BAG4 – BAG cochaperone 4, Sus scrofa [A0A287AP23]

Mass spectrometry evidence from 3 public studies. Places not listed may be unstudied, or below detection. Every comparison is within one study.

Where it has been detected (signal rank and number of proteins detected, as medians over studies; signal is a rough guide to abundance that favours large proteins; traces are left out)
- liver | rank 3000 of 5600 (1 study)
- pancreas | rank 3700 of 6900 (1 study)
- pancreatic ductal organoids | rank 5300 of 8300 (1 study)